Title: PA1914 DUF2599 domain-containing protein, Pseudomonas aeruginosa

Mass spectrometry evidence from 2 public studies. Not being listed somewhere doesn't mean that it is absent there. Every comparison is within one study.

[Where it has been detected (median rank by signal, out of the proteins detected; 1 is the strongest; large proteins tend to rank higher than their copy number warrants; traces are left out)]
- cultured cells; rank 1600 of 3300 (2 studies, 1300 to 1800)

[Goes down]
- oxaborole-resistant mutant 5 vs wild type [Pseudomonas aeruginosa cultured in LB medium to early stationary phase]: 4.9x (n=4)
- oxaborole-resistant mutant 7 vs wild type [Pseudomonas aeruginosa cultured in LB medium to early stationary phase]: 4.8x (n=4)
- oxaborole-resistant mutant 10 vs wild type [Pseudomonas aeruginosa cultured in LB medium to early stationary phase]: 6x (n=4)